# Polar metabolites in human U2OS cells 30 min after AP20187 activation of engineered PERK

U2OS osteosarcoma cells with intact ATF4 carry a PERK kinase that AP20187 activates by dimerization. This triggers the integrated stress response through eIF2α phosphorylation. Cells treated for 30 min were compared with vehicle-treated cells by HILIC LC-MS in negative mode.

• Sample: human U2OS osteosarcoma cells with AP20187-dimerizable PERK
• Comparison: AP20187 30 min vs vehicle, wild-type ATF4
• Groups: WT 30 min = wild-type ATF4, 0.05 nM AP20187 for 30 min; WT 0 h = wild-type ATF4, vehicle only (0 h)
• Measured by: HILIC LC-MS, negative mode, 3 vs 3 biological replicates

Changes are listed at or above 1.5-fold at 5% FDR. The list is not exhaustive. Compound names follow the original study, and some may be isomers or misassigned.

Of 178 compounds tested, 1 was higher and 1 lower in “WT 30 min” than in “WT 0 h”.

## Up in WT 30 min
Metabolite,Fold,q
Caprylic acid,2×,0.004

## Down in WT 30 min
Name,Fold,q
Glyceraldehyde 3-phosphate,1.6×,0.004

Two metabolites pass the test at this early time: caprylic acid rises and glyceraldehyde 3-phosphate falls. Caprylic acid is a medium-chain fatty acid that can also come from lab materials, so its rise deserves caution.